**Human herpesvirus 1 UL46, Tegument protein UL46**

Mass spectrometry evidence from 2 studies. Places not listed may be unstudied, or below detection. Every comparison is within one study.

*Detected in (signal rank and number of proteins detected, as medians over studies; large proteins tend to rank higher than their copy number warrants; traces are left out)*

* monocyte-derived mature dendritic cells (Homo sapiens with Human alphaherpesvirus 1) — #460 of 3900 (1 study)
* mature monocyte-derived dendritic cells (Homo sapiens with human herpesvirus 1) — #530 of 3800 (1 study)
* monocyte-derived mature dendritic cells (Homo sapiens with Human alphaherpesvirus 2) — #1400 of 3900 (1 study)
* mature monocyte-derived dendritic cells (Homo sapiens with human herpesvirus 2) — #1500 of 3800 (1 study)
* mature monocyte-derived dendritic cells — #2200 of 3800 (1 study)
* iPSC-derived neurons (Homo sapiens with Human alphaherpesvirus 1) — #3900 of 8400 (1 study)

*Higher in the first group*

* HSV-1 (MOI 0.1, 5 days) vs mock infection [human iPSC-derived (KOLF2.1J) neurons differentiated for 21 days]: 25-fold (n=3)
* HSV-1 (MOI 1, 5 days) vs mock infection [human iPSC-derived (KOLF2.1J) neurons differentiated for 21 days]: 24-fold (n=3)
* HSV-1 (MOI 5, 5 days) vs mock infection [human iPSC-derived (KOLF2.1J) neurons differentiated for 21 days]: 25-fold (n=3)